MPP10 (M phase phosphoprotein 10) in Arabidopsis thaliana

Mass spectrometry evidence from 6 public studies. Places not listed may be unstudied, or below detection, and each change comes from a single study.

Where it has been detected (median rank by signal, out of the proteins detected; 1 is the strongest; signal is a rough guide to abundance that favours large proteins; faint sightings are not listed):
* mature pollen | rank 1800 of 3700 (1 study)
* cell suspension culture | rank 3200 of 4800 (1 study)

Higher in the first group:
* Arabidopsis thaliana suspension cell cultures; phosphate vs phosphate-starved: 2.8x (n=4)
* Arabidopsis thaliana suspension cell cultures; phosphite vs phosphate-starved: 2.3x (n=4)
* seeds of Arabidopsis thaliana accession Cvi-0 vs seeds of Arabidopsis thaliana accession Col-0; Cvi-0 vs Col-0, imbibed seeds, polysomal fraction: 4.5x (n=3)

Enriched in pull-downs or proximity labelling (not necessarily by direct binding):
* anti-GFP pull-downs from nuclear extracts of induced inflorescences of Arabidopsis thaliana pSPL:SPL-GFP pAP1:AP1-GR ap1 cal plants at 9 days after induction vs nuclear extracts of induced inflorescences of Arabidopsis thaliana pSPL:SPL-GFP pAP1:AP1-GR ap1 cal plants at 9 days after induction; SPL-GFP anti-GFP pull-down vs input: 5.8x (n=4)
* anti-FLAG immunoprecipitates from crosslinked nuclei of Arabidopsis thaliana seedlings; VRN1-FLAG line #37 IP vs IP in wild type without the transgene: 5.2x (n=2)